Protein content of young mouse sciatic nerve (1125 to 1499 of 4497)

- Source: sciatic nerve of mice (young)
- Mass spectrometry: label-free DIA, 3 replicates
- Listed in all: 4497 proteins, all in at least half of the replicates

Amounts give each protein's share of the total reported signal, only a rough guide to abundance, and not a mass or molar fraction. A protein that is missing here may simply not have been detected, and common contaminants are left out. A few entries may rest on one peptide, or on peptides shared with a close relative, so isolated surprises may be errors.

- Stam, Signal transducing adapter molecule 1  110 ppm
- Tmed10, Transmembrane emp24 domain-containing protein 10  110 ppm
- Tomm34, Mitochondrial import receptor subunit TOM34  110 ppm
- Nqo2, Ribosyldihydronicotinamide dehydrogenase [quinone]  110 ppm
- Mlec, Malectin  110 ppm
- Kyat3, Kynurenine--oxoglutarate transaminase 3  110 ppm
- Cab39l, Calcium-binding protein 39-like  110 ppm
- Hagh, Hydroxyacylglutathione hydrolase, mitochondrial  110 ppm
- Arf4, ADP-ribosylation factor 4  110 ppm
- Rpl17, Large ribosomal subunit protein uL22  110 ppm
- Rpl13a, Large ribosomal subunit protein uL13  110 ppm
- Strn3, Striatin-3  110 ppm
- Cntn1, Contactin-1  110 ppm
- Aoc3, Amine oxidase [copper-containing] 3  110 ppm
- Ndufb11, NADH dehydrogenase [ubiquinone] 1 beta subcomplex subunit 11, mitochondrial  110 ppm
- Rpn1, Dolichyl-diphosphooligosaccharide--protein glycosyltransferase subunit 1  110 ppm
- Sgce, Epsilon-sarcoglycan  110 ppm
- Dynlt3, Dynein light chain Tctex-type 3  110 ppm
- Yap1, Transcriptional coactivator YAP1  110 ppm
- Erp44, Endoplasmic reticulum resident protein 44  110 ppm
- Rpl23a, Large ribosomal subunit protein uL23  110 ppm
- Vps35, Vacuolar protein sorting-associated protein 35  110 ppm
- Tollip, Toll-interacting protein  110 ppm
- Phf24, PHD finger protein 24  110 ppm
- Mt1, Metallothionein-1  110 ppm
- Rpl3, Large ribosomal subunit protein uL3  110 ppm
- Chmp5, Charged multivesicular body protein 5  110 ppm
- Tns3, Tensin-3  110 ppm
- Hint2, Adenosine 5'-monophosphoramidase HINT2  110 ppm
- Rpl14, Large ribosomal subunit protein eL14  110 ppm
- Ap2m1, AP-2 complex subunit mu  110 ppm
- Tgm2, Protein-glutamine gamma-glutamyltransferase 2  110 ppm
- Hnrnpf, Heterogeneous nuclear ribonucleoprotein F  110 ppm
- Efhd2, EF-hand domain-containing protein D2  110 ppm
- Cep55, Centrosomal protein of 55 kDa  110 ppm
- Rrbp1, Ribosome-binding protein 1  110 ppm
- Ubqln1, Ubiquilin-1  100 ppm
- Psmb1, Proteasome subunit beta type-1  100 ppm
- Gss, Glutathione synthetase  100 ppm
- Ace, Angiotensin-converting enzyme  100 ppm
- Setd7, Histone-lysine N-methyltransferase SETD7  100 ppm
- Tln2, Talin-2  100 ppm
- Trmt112, Multifunctional methyltransferase subunit TRM112-like protein  100 ppm
- Capn1, Calpain-1 catalytic subunit  100 ppm
- Serpina6, Corticosteroid-binding globulin  100 ppm
- Aak1, AP2-associated protein kinase 1  100 ppm
- Rabif, Guanine nucleotide exchange factor MSS4  100 ppm
- Ryr1, Ryanodine receptor 1  100 ppm
- Cdkn1b, Cyclin-dependent kinase inhibitor 1B  100 ppm
- Ndufs7, NADH dehydrogenase [ubiquinone] iron-sulfur protein 7, mitochondrial  100 ppm
- Coa7, Cytochrome c oxidase assembly factor 7  100 ppm
- Prdx4, Peroxiredoxin-4  100 ppm
- Ablim1, Actin-binding LIM protein 1  100 ppm
- Nars1, Asparagine--tRNA ligase, cytoplasmic  100 ppm
- Me1, NADP-dependent malic enzyme  100 ppm
- Pcca, Propionyl-CoA carboxylase alpha chain, mitochondrial  100 ppm
- Dnaja1, DnaJ homolog subfamily A member 1  100 ppm
- Apoe, Apolipoprotein E  100 ppm
- Erh, Enhancer of rudimentary homolog  100 ppm
- Fah, Fumarylacetoacetase  100 ppm
- Sar1b, Small COPII coat GTPase SAR1B  100 ppm
- Ndufa2, NADH dehydrogenase [ubiquinone] 1 alpha subcomplex subunit 2  100 ppm
- Ech1, Delta(3,5)-Delta(2,4)-dienoyl-CoA isomerase, mitochondrial  100 ppm
- Ddx17, Probable ATP-dependent RNA helicase DDX17  100 ppm
- Mup1, Major urinary protein 1  100 ppm
- Naalad2, N-acetylated-alpha-linked acidic dipeptidase 2  100 ppm
- Fbn2, Fibrillin-2  100 ppm
- Ensa, Alpha-endosulfine  100 ppm
- Rbbp9, Serine hydrolase RBBP9  100 ppm
- Atp5f1e, ATP synthase F(1) complex subunit epsilon, mitochondrial  100 ppm
- Plin1, Perilipin-1  100 ppm
- Rpl35a, Large ribosomal subunit protein eL33  100 ppm
- Fhl3, Four and a half LIM domains protein 3  100 ppm
- Coro1c, Coronin-1C  100 ppm
- Ndufa8, NADH dehydrogenase [ubiquinone] 1 alpha subcomplex subunit 8  100 ppm
- Nit2, Omega-amidase NIT2  100 ppm
- Rpl10, Large ribosomal subunit protein uL16  100 ppm
- Gnai3, Guanine nucleotide-binding protein G(i) subunit alpha-3  100 ppm
- Fam177a1, Protein FAM177A1  100 ppm
- Pdxk, Pyridoxal kinase  100 ppm
- Gcsh, Glycine cleavage system H protein, mitochondrial  100 ppm
- Ttc9, Tetratricopeptide repeat protein 9A  100 ppm
- Lgals3, Galectin-3  100 ppm
- Vdac3, Non-selective voltage-gated ion channel VDAC3  100 ppm
- Gabarapl2, Gamma-aminobutyric acid receptor-associated protein-like 2  100 ppm
- Rps11, Small ribosomal subunit protein uS17  100 ppm
- Fnta, Protein farnesyltransferase/geranylgeranyltransferase type-1 subunit alpha  100 ppm
- Nudt5, ADP-sugar pyrophosphatase  99 ppm
- Thop1, Thimet oligopeptidase  99 ppm
- Stx12, Syntaxin-12  99 ppm
- Praf2, PRA1 family protein 2  99 ppm
- Rab14, Ras-related protein Rab-14  99 ppm
- Ube2v2, Ubiquitin-conjugating enzyme E2 variant 2  99 ppm
- Bola2, BolA-like protein 2  99 ppm
- Fubp1, Far upstream element-binding protein 1  99 ppm
- Dpp3, Dipeptidyl peptidase 3  99 ppm
- Psmd14, 26S proteasome non-ATPase regulatory subunit 14  99 ppm
- Abat, 4-aminobutyrate aminotransferase, mitochondrial  98 ppm
- Sh3gl2, Endophilin-A1  98 ppm
- Tpd52, Tumor protein D52  98 ppm
- Camk2d, Calcium/calmodulin-dependent protein kinase type II subunit delta  98 ppm
- Dars1, Aspartate--tRNA ligase, cytoplasmic  98 ppm
- Gm2a, Ganglioside GM2 activator  98 ppm
- Hira, Protein HIRA  98 ppm
- Ndufa10, NADH dehydrogenase [ubiquinone] 1 alpha subcomplex subunit 10, mitochondrial  98 ppm
- Cyrib, CYFIP-related Rac1 interactor B  98 ppm
- Phyhipl, Phytanoyl-CoA hydroxylase-interacting protein-like  97 ppm
- Sult1a1, Sulfotransferase 1A1  97 ppm
- Tsr2, Pre-rRNA-processing protein TSR2 homolog  97 ppm
- Blmh, Bleomycin hydrolase  97 ppm
- Ppm1a, Protein phosphatase 1A  97 ppm
- Chl1, Neural cell adhesion molecule L1-like protein  96 ppm
- Stk39, STE20/SPS1-related proline-alanine-rich protein kinase  96 ppm
- Serpinf1, Pigment epithelium-derived factor  96 ppm
- Adss2, Adenylosuccinate synthetase isozyme 2  96 ppm
- Ranbp1, Ran-specific GTPase-activating protein  96 ppm
- Ddb1, DNA damage-binding protein 1  96 ppm
- Naxd, ATP-dependent (S)-NAD(P)H-hydrate dehydratase  96 ppm
- Cast, Calpastatin  96 ppm
- Cst3, Cystatin-C  96 ppm
- Pfkp, ATP-dependent 6-phosphofructokinase, platelet type  96 ppm
- Mt-Cyb, Cytochrome b  95 ppm
- Fdps, Farnesyl pyrophosphate synthase  95 ppm
- Czib, CXXC motif containing zinc binding protein  95 ppm
- Ptpn11, Tyrosine-protein phosphatase non-receptor type 11  95 ppm
- Eif6, Eukaryotic translation initiation factor 6  95 ppm
- Skor1, SKI family transcriptional corepressor 1  95 ppm
- Cdc37, Hsp90 co-chaperone Cdc37  95 ppm
- Cmtm5, CKLF-like MARVEL transmembrane domain-containing protein 5  95 ppm
- Ist1, IST1 homolog  95 ppm
- Vps37c, Vacuolar protein sorting-associated protein 37C  95 ppm
- Eps15l1, Epidermal growth factor receptor substrate 15-like 1  95 ppm
- Mgll, Monoglyceride lipase  95 ppm
- Thbs4, Thrombospondin-4  94 ppm
- Tma7, Translation machinery-associated protein 7  94 ppm
- Ndufs5, NADH dehydrogenase [ubiquinone] iron-sulfur protein 5  94 ppm
- Gsta3, Glutathione S-transferase A3  94 ppm
- Rab5b, Ras-related protein Rab-5B  94 ppm
- Pcolce, Procollagen C-endopeptidase enhancer 1  94 ppm
- Atp2b1, Plasma membrane calcium-transporting ATPase 1  94 ppm
- Dctn4, Dynactin subunit 4  93 ppm
- Tnc, Tenascin  93 ppm
- Plbd2, Putative phospholipase B-like 2  93 ppm
- Mt3, Metallothionein-3  93 ppm
- Myef2, Myelin expression factor 2  93 ppm
- Gca, Grancalcin  93 ppm
- Maoa, Amine oxidase [flavin-containing] A  93 ppm
- Ciapin1, Anamorsin  93 ppm
- Usp14, Ubiquitin carboxyl-terminal hydrolase 14  93 ppm
- Adrm1, Proteasomal ubiquitin receptor ADRM1  93 ppm
- Prkar1a, cAMP-dependent protein kinase type I-alpha regulatory subunit  93 ppm
- Uqcr10, Cytochrome b-c1 complex subunit 9  93 ppm
- Isoc2a, Isochorismatase domain-containing protein 2A  92 ppm
- Apoo, MICOS complex subunit Mic26  92 ppm
- Ddx39b, Spliceosome RNA helicase Ddx39b  92 ppm
- Prep, Prolyl endopeptidase  92 ppm
- Rps27, Small ribosomal subunit protein eS27  92 ppm
- Ak2, Adenylate kinase 2, mitochondrial  92 ppm
- Ppp1r2, Protein phosphatase inhibitor 2  92 ppm
- Psmc3, 26S proteasome regulatory subunit 6A  91 ppm
- Lrsam1, E3 ubiquitin-protein ligase LRSAM1  91 ppm
- Mcam, Cell surface glycoprotein MUC18  91 ppm
- Psmc2, 26S proteasome regulatory subunit 7  91 ppm
- H1-2, Histone H1.2  91 ppm
- Sgta, Small glutamine-rich tetratricopeptide repeat-containing protein alpha  91 ppm
- Atp5mg, ATP synthase F(0) complex subunit g, mitochondrial  91 ppm
- Arpp19, cAMP-regulated phosphoprotein 19  91 ppm
- Cd47, Leukocyte surface antigen CD47  90 ppm
- Csde1, Cold shock domain-containing protein E1  90 ppm
- Chat, Choline O-acetyltransferase  90 ppm
- Capza1, F-actin-capping protein subunit alpha-1  90 ppm
- Cfi, Complement factor I  90 ppm
- Lonp1, Lon protease homolog, mitochondrial  90 ppm
- Hexb, Beta-hexosaminidase subunit beta  90 ppm
- C4bpa, C4b-binding protein  90 ppm
- Ptgr2, Prostaglandin reductase 2  89 ppm
- Cldn19, Claudin-19  89 ppm
- Ndufs6, NADH dehydrogenase [ubiquinone] iron-sulfur protein 6, mitochondrial  89 ppm
- Gpx4, Phospholipid hydroperoxide glutathione peroxidase GPX4  89 ppm
- Rela, Transcription factor p65  89 ppm
- Ca2, Carbonic anhydrase 2  89 ppm
- Timm8a1, Mitochondrial import inner membrane translocase subunit Tim8 A  89 ppm
- Samm50, Sorting and assembly machinery component 50 homolog  89 ppm
- Snrnp70, U1 small nuclear ribonucleoprotein 70 kDa  89 ppm
- Tnks1bp1, 182 kDa tankyrase-1-binding protein  88 ppm
- Tacc1, Transforming acidic coiled-coil-containing protein 1  88 ppm
- Cfb, Complement factor B  88 ppm
- Myadm, Myeloid-associated differentiation marker  88 ppm
- Myo1b, Unconventional myosin-Ib  88 ppm
- Mien1, Migration and invasion enhancer 1  88 ppm
- Celf2, CUGBP Elav-like family member 2  88 ppm
- Lrrc57, Leucine-rich repeat-containing protein 57  88 ppm
- Itpr3, Inositol 1,4,5-trisphosphate-gated calcium channel ITPR3  88 ppm
- Lypla1, Acyl-protein thioesterase 1  88 ppm
- Hnrnpdl, Heterogeneous nuclear ribonucleoprotein D-like  88 ppm
- Coro7, Coronin-7  88 ppm
- Dtna, Dystrobrevin alpha  87 ppm
- Iqgap2, Ras GTPase-activating-like protein IQGAP2  87 ppm
- Prxl2b, Prostamide/prostaglandin F synthase  87 ppm
- Snx1, Sorting nexin-1  87 ppm
- Snrpb/Snrpn, Small nuclear ribonucleoprotein-associated protein B  87 ppm
- Rps2, Small ribosomal subunit protein uS5  86 ppm
- Bpnt1, 3'(2'),5'-bisphosphate nucleotidase 1  86 ppm
- Rpl31, Large ribosomal subunit protein eL31  86 ppm
- Lamtor5, Ragulator complex protein LAMTOR5  86 ppm
- Nipsnap2, Protein NipSnap homolog 2  86 ppm
- Col6a5, Collagen alpha-5(VI) chain  86 ppm
- Pllp, Plasmolipin  86 ppm
- Atp6v1g2, V-type proton ATPase subunit G 2  86 ppm
- Dctn6, Dynactin subunit 6  85 ppm
- Acta1, Actin, alpha skeletal muscle  85 ppm
- Sbds, Ribosome maturation protein SBDS  85 ppm
- Slc25a11, Mitochondrial 2-oxoglutarate/malate carrier protein  85 ppm
- Map2k1, Dual specificity mitogen-activated protein kinase kinase 1  85 ppm
- Edf1, Endothelial differentiation-related factor 1  85 ppm
- Mat2b, Methionine adenosyltransferase 2 subunit beta  85 ppm
- Rpl19, Large ribosomal subunit protein eL19  85 ppm
- Map7d1, MAP7 domain-containing protein 1  84 ppm
- Igbp1, Immunoglobulin-binding protein 1  84 ppm
- Eml1, Echinoderm microtubule-associated protein-like 1  84 ppm
- Aldh3a2, Aldehyde dehydrogenase family 3 member A2  84 ppm
- Macroh2a1, Core histone macro-H2A.1  84 ppm
- Npm1, Nucleophosmin  84 ppm
- Wasf2, Actin-binding protein WASF2  84 ppm
- Hdgfl2, Hepatoma-derived growth factor-related protein 2  84 ppm
- Ndufb3, NADH dehydrogenase [ubiquinone] 1 beta subcomplex subunit 3  84 ppm
- Twf1, Twinfilin-1  84 ppm
- Ccdc6, Coiled-coil domain-containing protein 6  83 ppm
- Rtkn, Rhotekin  83 ppm
- Necap2, Adaptin ear-binding coat-associated protein 2  83 ppm
- Vps28, Vacuolar protein sorting-associated protein 28 homolog  83 ppm
- Frmd8, FERM domain-containing protein 8  83 ppm
- Synj1, Synaptojanin-1  83 ppm
- Tsn, Translin  83 ppm
- Alyref/Alyref2, THO complex subunit 4  83 ppm
- Ubfd1, Ubiquitin domain-containing protein UBFD1  83 ppm
- Flot2, Flotillin-2  83 ppm
- Prps1, Ribose-phosphate pyrophosphokinase 1  83 ppm
- Parva, Alpha-parvin  83 ppm
- Snd1, Staphylococcal nuclease domain-containing protein 1  83 ppm
- Ybx3, Y-box-binding protein 3  82 ppm
- Mapk10, Mitogen-activated protein kinase 10  82 ppm
- Eci1, Enoyl-CoA delta isomerase 1, mitochondrial  82 ppm
- Coasy, Bifunctional coenzyme A synthase  82 ppm
- Stub1, E3 ubiquitin-protein ligase CHIP  82 ppm
- Lzic, Protein LZIC  82 ppm
- Serpinf2, Alpha-2-antiplasmin  82 ppm
- Prkar2a, cAMP-dependent protein kinase type II-alpha regulatory subunit  82 ppm
- Serbp1, SERPINE1 mRNA-binding protein 1  81 ppm
- Chordc1, Cysteine and histidine-rich domain-containing protein 1  81 ppm
- Idh3g, Isocitrate dehydrogenase [NAD] subunit gamma 1, mitochondrial  81 ppm
- Plekha7, Pleckstrin homology domain-containing family A member 7  81 ppm
- Cpne1, Copine-1  81 ppm
- Calb1, Calbindin  81 ppm
- Hp1bp3, Heterochromatin protein 1-binding protein 3  81 ppm
- Asah1, Acid ceramidase  81 ppm
- Arhgap1, Rho GTPase-activating protein 1  81 ppm
- Aif1l, Allograft inflammatory factor 1-like  81 ppm
- Cav2, Caveolin-2  81 ppm
- Get3, ATPase GET3  81 ppm
- Erc1, ELKS/Rab6-interacting/CAST family member 1  81 ppm
- Mapre2, Microtubule-associated protein RP/EB family member 2  80 ppm
- Eif4a2, Eukaryotic initiation factor 4A-II  80 ppm
- Gorasp2, Golgi reassembly-stacking protein 2  80 ppm
- Nudt2, Bis(5'-nucleosyl)-tetraphosphatase [asymmetrical]  80 ppm
- Stmn2, Stathmin-2  80 ppm
- Aqp1, Aquaporin-1  80 ppm
- Serping1, Plasma protease C1 inhibitor  80 ppm
- Prnp, Major prion protein  80 ppm
- Gsdma, Gasdermin-A  80 ppm
- Dlg1, Disks large homolog 1  80 ppm
- Gng5, Guanine nucleotide-binding protein G(I)/G(S)/G(O) subunit gamma-5  79 ppm
- Phpt1, 14 kDa phosphohistidine phosphatase  79 ppm
- Aimp1, Aminoacyl tRNA synthase complex-interacting multifunctional protein 1  79 ppm
- Eps15, Epidermal growth factor receptor substrate 15  79 ppm
- Cops8, COP9 signalosome complex subunit 8  79 ppm
- Snrpd2, Small nuclear ribonucleoprotein Sm D2  79 ppm
- H1-1, Histone H1.1  79 ppm
- Pcbd1, Pterin-4-alpha-carbinolamine dehydratase  79 ppm
- Dnm1l, Dynamin-1-like protein  78 ppm
- Gnpda1, Glucosamine-6-phosphate deaminase 1  78 ppm
- Gng12, Guanine nucleotide-binding protein G(I)/G(S)/G(O) subunit gamma-12  78 ppm
- Cnpy2, Protein canopy homolog 2  78 ppm
- Inpp1, Inositol polyphosphate 1-phosphatase  78 ppm
- Rbm3, RNA-binding protein 3  78 ppm
- Slc16a1, Monocarboxylate transporter 1  78 ppm
- Arl2, ADP-ribosylation factor-like protein 2  78 ppm
- Cdc42ep4, Cdc42 effector protein 4  78 ppm
- Ctnna1, Catenin alpha-1  78 ppm
- Gpd1l, Glycerol-3-phosphate dehydrogenase 1-like protein  78 ppm
- Gnpda2, Glucosamine-6-phosphate deaminase 2  78 ppm
- Galk1, Galactokinase  78 ppm
- Cspg4, Chondroitin sulfate proteoglycan 4  77 ppm
- Clec3b, Tetranectin  77 ppm
- Nudt10/Nudt11, Diphosphoinositol polyphosphate phosphohydrolase 3-alpha  77 ppm
- Rps17, Small ribosomal subunit protein eS17  77 ppm
- Psmc1, 26S proteasome regulatory subunit 4  77 ppm
- Hebp2, Heme-binding protein 2  77 ppm
- Myh1, Myosin-1  77 ppm
- Nt5e, 5'-nucleotidase  77 ppm
- Stx1b, Syntaxin-1B  77 ppm
- Eif3g, Eukaryotic translation initiation factor 3 subunit G  77 ppm
- Rheb, GTP-binding protein Rheb  76 ppm
- Ube2i, SUMO-conjugating enzyme UBC9  76 ppm
- Il1rap, Interleukin-1 receptor accessory protein  76 ppm
- Smap2, Stromal membrane-associated protein 2  76 ppm
- Syn1, Synapsin-1  76 ppm
- Arl8b, ADP-ribosylation factor-like protein 8B  76 ppm
- Fmnl2, Formin-like protein 2  76 ppm
- Pde6d, Retinal rod rhodopsin-sensitive cGMP 3',5'-cyclic phosphodiesterase subunit delta  76 ppm
- Mustn1, Musculoskeletal embryonic nuclear protein 1  76 ppm
- B2m, Beta-2-microglobulin  76 ppm
- Fech, Ferrochelatase, mitochondrial  75 ppm
- Cops7a, COP9 signalosome complex subunit 7a  75 ppm
- Ctbp1, C-terminal-binding protein 1  75 ppm
- Scrn3, Secernin-3  75 ppm
- Tbcc, Tubulin-specific chaperone C  75 ppm
- Chmp1a, Charged multivesicular body protein 1a  75 ppm
- Atp6v1c1, V-type proton ATPase subunit C 1  75 ppm
- Asl, Argininosuccinate lyase  75 ppm
- Lta4h, Leukotriene A-4 hydrolase  75 ppm
- Acot1, Acyl-coenzyme A thioesterase 1  75 ppm
- Mtatp8, ATP synthase F(0) complex subunit 8  75 ppm
- Lox, Protein-lysine 6-oxidase  75 ppm
- Ighg2b, Immunoglobulin heavy constant gamma 2B  74 ppm
- Ank2, Ankyrin-2  74 ppm
- Mtarc2, Mitochondrial amidoxime reducing component 2  74 ppm
- Ndufc2, NADH dehydrogenase [ubiquinone] 1 subunit C2  74 ppm
- Atp6v1d, V-type proton ATPase subunit D  74 ppm
- Pmm1, Phosphomannomutase 1  74 ppm
- Bola1, BolA-like protein 1  74 ppm
- Vta1, Vacuolar protein sorting-associated protein VTA1 homolog  74 ppm
- Pdcd6, Programmed cell death protein 6  74 ppm
- Grhpr, Glyoxylate reductase/hydroxypyruvate reductase  74 ppm
- Mgst1, Microsomal glutathione S-transferase 1  73 ppm
- Isyna1, Inositol-3-phosphate synthase 1  73 ppm
- Rhog, Rho-related GTP-binding protein RhoG  73 ppm
- Rab21, Ras-related protein Rab-21  73 ppm
- Kif1b, Kinesin-like protein KIF1B  73 ppm
- Palmd, Palmdelphin  73 ppm
- Kif15, Kinesin-like protein KIF15  73 ppm
- Efhd1, EF-hand domain-containing protein D1  73 ppm
- Gpm6a, Neuronal membrane glycoprotein M6-a  72 ppm
- Inmt, Indolethylamine N-methyltransferase  72 ppm
- Plpp3, Phospholipid phosphatase 3  72 ppm
- Copa, Coatomer subunit alpha  72 ppm
- Aip, AH receptor-interacting protein  72 ppm
- Serhl, Serine hydrolase-like protein  72 ppm
- Banf1, Barrier-to-autointegration factor  72 ppm
- Ndufb9, NADH dehydrogenase [ubiquinone] 1 beta subcomplex subunit 9  72 ppm
- Psmb5, Proteasome subunit beta type-5  72 ppm
- Khdrbs1, KH domain-containing, RNA-binding, signal transduction-associated protein 1  72 ppm
- Gmps, GMP synthase [glutamine-hydrolyzing]  72 ppm
- Araf, Serine/threonine-protein kinase A-Raf  72 ppm
- Nek7, Serine/threonine-protein kinase Nek7  72 ppm
- Eif3f, Eukaryotic translation initiation factor 3 subunit F  72 ppm
- Ccdc124, Coiled-coil domain-containing protein 124  72 ppm
- Cps1, Carbamoyl-phosphate synthase [ammonia], mitochondrial  72 ppm
- Lmnb2, Lamin-B2  72 ppm
- Ptprf, Receptor-type tyrosine-protein phosphatase F  72 ppm
- Plcb3, 1-phosphatidylinositol 4,5-bisphosphate phosphodiesterase beta-3  72 ppm
- Nenf, Neudesin  72 ppm
- Wasl, Actin nucleation-promoting factor WASL  72 ppm
- Amdhd2, N-acetylglucosamine-6-phosphate deacetylase  72 ppm
- Vamp1, Vesicle-associated membrane protein 1  71 ppm
- Grn, Progranulin  71 ppm
- Phldb1, Pleckstrin homology-like domain family B member 1  71 ppm
- Palld, Palladin  71 ppm
- Kcnab2, Voltage-gated potassium channel subunit beta-2  71 ppm
- Psip1, PC4 and SFRS1-interacting protein  71 ppm
- Mbnl2/Mbnl1, Muscleblind-like protein 2  71 ppm
- P01631, Ig kappa chain V-II region 26-10  71 ppm
- Ube2r2, Ubiquitin-conjugating enzyme E2 R2  71 ppm
- Arpc1b, Actin-related protein 2/3 complex subunit 1B  71 ppm
- Rabep1, Rab GTPase-binding effector protein 1  71 ppm